**fand (Pre-mRNA-splicing factor syf1 homolog), Drosophila melanogaster**

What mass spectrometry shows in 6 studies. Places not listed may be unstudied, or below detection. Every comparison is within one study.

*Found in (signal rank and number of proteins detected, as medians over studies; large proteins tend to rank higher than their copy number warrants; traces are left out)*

- S2R+ cells; #1100 of 4200 (1 study)
- prepupa; #2000 of 6900 (1 study)
- preblastoderm embryo extract; #1200 of 2500 (1 study)
- larva; #2200 of 5000 (1 study)

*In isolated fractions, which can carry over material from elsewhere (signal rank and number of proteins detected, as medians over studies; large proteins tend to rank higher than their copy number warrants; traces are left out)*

- embryo, nucleus; #680 of 3600 (1 study)

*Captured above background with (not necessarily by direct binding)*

- NeutrAvidin pull-downs of biotinylated proteins from fat body of Drosophila melanogaster larvae 6 h after wing imaginal disc ablation; cytosolic V5-TurboID vs lacZ without TurboID: quantified only in cytosolic V5-TurboID (n=3)
- NeutrAvidin pull-downs of biotinylated proteins from fat body of non-ablated Drosophila melanogaster larvae, sampled at the 0 h time point; cytosolic V5-TurboID vs lacZ without TurboID: quantified only in cytosolic V5-TurboID (n=3)
- nucleic acid affinity pull-downs from lysates of Drosophila melanogaster S2 cells; poly(I:C) vs poly(C): quantified only in poly(I:C) (n=4)